**Pericentriolar material 1 (Pcm1) in Rattus norvegicus**

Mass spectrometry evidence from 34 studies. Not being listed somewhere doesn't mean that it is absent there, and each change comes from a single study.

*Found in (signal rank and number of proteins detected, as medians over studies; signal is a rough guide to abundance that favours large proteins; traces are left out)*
- spermatocytes | rank 130 of 4300 (1 study)
- spermatids | rank 200 of 4200 (1 study)
- Sertoli cells | rank 650 of 4400 (1 study)
- RCS cells | rank 650 of 3400 (1 study)
- neurointermediate lobe of pituitary | rank 1200 of 7400 (2 studies, 1100 to 1300)
- primitive heart tube | rank 1200 of 7100 (1 study)
- heart primordium | rank 1200 of 7200 (1 study)
- heart | rank 1200 of 5300 (4 studies, 890 to 2800)
- R28 cells | rank 1200 of 4200 (1 study)
- INS-1 cells | rank 1400 of 5000 (1 study)
- testis | rank 1500 of 4400 (2 studies, 1500 to 1600)
- cardiomyocytes | rank 1700 of 4700 (2 studies, 1300 to 2000)
- left atrium | rank 1800 of 5600 (1 study)
- right atrium | rank 1900 of 5700 (1 study)
- atrial cardiomyocytes | rank 1800 of 4400 (1 study)
- left ventricle | rank 2100 of 5400 (1 study)
- cortical neurons | rank 1900 of 4700 (1 study)
- right ventricle | rank 2200 of 5300 (1 study)
- INS-1E cells | rank 3600 of 10000 (1 study)
- PC12 cells | rank 2200 of 3600 (1 study)
- heart left ventricle | rank 2300 of 3300 (1 study)
- frontal cortex | rank 3200 of 6700 (1 study)
- hippocampus | rank 3700 of 8000 (3 studies, 3100 to 4100)
- cultured neuronal cells | rank 3600 of 6300 (1 study)
- bone marrow mesenchymal stromal cells | rank 3800 of 7300 (1 study)
- kidney | rank 4000 of 6500 (2 studies, 3300 to 4600)
- spinal cord | rank 4400 of 6900 (2 studies, 4300 to 4600)

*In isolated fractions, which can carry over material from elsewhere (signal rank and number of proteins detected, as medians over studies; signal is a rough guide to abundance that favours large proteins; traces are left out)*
- INS-1E cells, nucleus | rank 1400 of 9300 (1 study)

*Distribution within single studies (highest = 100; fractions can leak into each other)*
- testis 100, kidney 29, lung 24
- fractions of INS-1E cells: nucleus 100, whole 19, membranes 19, cytoplasm 16

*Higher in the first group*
- primary cells from DMBA-induced mammary tumours of female Wistar rats, expanded in culture | 3D spheroid culture vs 2D monolayer culture | 1.6-fold (n=5)

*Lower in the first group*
- neonatal rat ventricular myocytes in culture | Tbx18 transduction vs GFP transduction | 1.3-fold (n=5)
- rat RCS chondrosarcoma cells | Torin1 vs untreated, Fam134a/b/c triple knockout | 1.8-fold (n=4)

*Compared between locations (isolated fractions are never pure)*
- Rattus norvegicus INS-1E cells | cytoplasm vs total lysate | 1.5-fold lower (n=3)
- Rattus norvegicus INS-1E cells | nucleus vs total lysate | 4.9-fold higher (n=3)
- Rattus norvegicus | testis vs kidney | 3.6-fold higher (n=4)

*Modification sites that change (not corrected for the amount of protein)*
- S1059 phosphorylation (A0A0G2K0X1): rat cardiac cells in an in vitro model of myocardial hypertrophy and fibrosis | myocardial hypertrophy and fibrosis model vs control | 2.4-fold higher (n=3)
- S1382 phosphorylation (A0A0G2K0X1): differentiated rat L6 myotubes | hyperosmotic stress vs untreated | 11-fold higher (n=3)
- S1831 phosphorylation (A0A0G2K0X1): rat cardiac cells in an in vitro model of myocardial hypertrophy and fibrosis | myocardial hypertrophy and fibrosis model vs control | 1.8-fold lower (n=3)
- S68 phosphorylation (A0A0G2K0X1): differentiated rat L6 myotubes | hyperosmotic stress vs untreated | 2.1-fold lower (n=3)
- S687 phosphorylation (A0A0G2K0X1): differentiated rat L6 myotubes | hyperosmotic stress vs untreated | 2.9-fold lower (n=3)
- S93 phosphorylation (A0A0G2K0X1): differentiated rat L6 myotubes | DNP vs untreated | 1.9-fold higher (n=4)
- S93 phosphorylation (A0A0G2K0X1): differentiated rat L6 myotubes | aripiprazole vs untreated | 1.9-fold higher (n=4)
- S93 phosphorylation (A0A0G2K0X1): differentiated rat L6 myotubes | hyperosmotic stress vs untreated | 4.9-fold higher (n=3)